## PIN1 Peptidyl-prolyl cis-trans isomerase in Equus caballus [F7BLZ7]

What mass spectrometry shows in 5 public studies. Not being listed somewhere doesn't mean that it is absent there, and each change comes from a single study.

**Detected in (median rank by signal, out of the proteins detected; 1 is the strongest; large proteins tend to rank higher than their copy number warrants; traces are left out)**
* myofibroblasts — rank 680 of 3200 (1 study)
* left atrium — rank 930 of 3100 (3 studies, 860 to 1300)
* left ventricle — rank 1200 of 3600 (2 studies, 840 to 1500)
* right atrium — rank 1200 of 3900 (2 studies, 930 to 1500)
* right ventricle — rank 1400 of 4600 (1 study)
* superficial digital flexor tendon — rank 1500 of 4600 (1 study)
* common digital extensor tendon — rank 1800 of 3800 (1 study)
* deep digital flexor tendon — rank 1900 of 3900 (1 study)